GSTP1, GST class-pi in Canis lupus

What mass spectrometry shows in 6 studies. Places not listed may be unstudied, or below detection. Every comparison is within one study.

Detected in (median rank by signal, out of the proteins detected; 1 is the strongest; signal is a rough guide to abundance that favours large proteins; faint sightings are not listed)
* endothelial colony-forming cells | no. 430 of 7200 (1 study)
* cerebrospinal fluid | no. 210 of 1000 (1 study)
* MDCK cells (Canis lupus familiaris with Influenza A virus) | no. 800 of 1300 (1 study)

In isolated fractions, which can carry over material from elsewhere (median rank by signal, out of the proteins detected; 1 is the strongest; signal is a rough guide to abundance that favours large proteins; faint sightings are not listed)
* proximal colon, mucus | no. 25 of 3200 (1 study)
* duodenum, mucus | no. 30 of 3300 (1 study)
* cecum, mucus | no. 30 of 2700 (1 study)
* distal colon, mucus | no. 40 of 3600 (1 study)
* jejunum, mucus | no. 43 of 3500 (1 study)
* ileum, mucus | no. 42 of 3100 (1 study)
* cerebrospinal fluid, extracellular vesicles | no. 170 of 1300 (1 study)
* MDCK cells, extracellular vesicles | no. 120 of 570 (1 study)
* cerebrospinal fluid, depleted of abundant proteins | no. 180 of 1100 (1 study)
* adipose-derived mesenchymal stem cells, culture medium | no. 110 of 400 (1 study)
* cerebrospinal fluid, SEC fraction 4 | no. 210 of 1100 (1 study)

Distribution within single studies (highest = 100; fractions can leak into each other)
* fractions of cerebrospinal fluid: extracellular vesicles 100, depleted of abundant proteins 96, whole 72, SEC fraction 4 50, down to SEC fraction 5 14

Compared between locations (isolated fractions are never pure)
* SEC fraction 3 vs SEC fraction 5 — pooled cerebrospinal fluid from dogs — 5.7-fold higher (n=3)